## lgg-2, Protein lgg-2 in Caenorhabditis elegans

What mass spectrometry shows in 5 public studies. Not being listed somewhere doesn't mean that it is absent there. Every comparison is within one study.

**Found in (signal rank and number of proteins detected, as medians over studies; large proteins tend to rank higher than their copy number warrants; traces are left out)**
* whole animal [no. 3900 of 6000 (1 study)]

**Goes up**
* day 6 vs day 0, wild type — insoluble protein aggregates from Caenorhabditis elegans — 2.3× (n=3)
* ufd-3 mutant vs wild type — whole Caenorhabditis elegans worms — 1.6× (n=3)
* tif-1A RNAi vs control RNAi at adult day 12 — whole adult Caenorhabditis elegans worms fed E. coli HT115 — 1.7× (n=5)
* adult day 12 vs adult day 2, both control RNAi — whole adult Caenorhabditis elegans worms fed E. coli HT115 — 1.5× (n=5)

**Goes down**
* L3 larvae (exiting dauer) vs dauer larvae — whole daf-2(e1370) mutant Caenorhabditis elegans larvae — quantified only in dauer (n=3)
* added Sip1 vs no added chaperone — insoluble fraction of lysate from non-synchronized hsp-17 deletion Caenorhabditis elegans heated at 37 °C — 1.7× (n=4)